## EDC4-like protein pdc1 beta-propeller domain-containing protein (NCU05375), Neurospora crassa

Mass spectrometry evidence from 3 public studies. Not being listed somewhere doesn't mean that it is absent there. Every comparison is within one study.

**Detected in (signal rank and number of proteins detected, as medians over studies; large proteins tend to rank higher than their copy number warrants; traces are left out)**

• mycelium: #580 of 3600 (1 study)
• cultured cells: #850 of 3200 (2 studies, 610 to 1100)
• conidia: #1100 of 3600 (1 study)